Psenen, Gamma-secretase subunit PEN-2, Mus musculus

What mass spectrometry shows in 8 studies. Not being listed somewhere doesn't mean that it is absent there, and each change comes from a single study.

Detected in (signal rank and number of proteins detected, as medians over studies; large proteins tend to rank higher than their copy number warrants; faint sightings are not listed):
primary neurons — #3000 of 9200 (1 study)
NIH-3T3 cells — #3700 of 6800 (1 study)
embryonic fibroblasts — #5100 of 9000 (1 study)

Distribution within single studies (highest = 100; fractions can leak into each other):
fractions of 4T1 cells: motile vesicles 100, blebbisomes 40, 2800 g pellet 30, large extracellular vesicles 17, down to small extracellular vesicles 13

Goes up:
CD3/CD28 activation for 48 h vs non-stimulated, empty vector — primary CD4+ T cells from mice transduced with an empty vector — 1.6x (n=4)
CD3/CD28 stimulation for 48 h vs not stimulated, Foxk1 knockout — CD8+ T cells from wild-type mice — 2.8x (n=4)
postnatal day 5 vs day 2 — oocytes isolated from mouse ovaries — 4.9x (n=6)

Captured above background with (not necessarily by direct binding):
LysoTag lysosome IP vs mock IP — anti-HA pull-downs from homozygous VPS35 D620N knock-in mouse embryonic fibroblasts — 5.5x (n=6)

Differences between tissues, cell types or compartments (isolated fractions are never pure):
MoVes vs small EVs — extracellular vesicles from mouse 4T1 breast cancer cells — 7.8x higher (n=3)
MoVes vs large EVs — extracellular vesicles from mouse 4T1 breast cancer cells — 5x higher (n=3)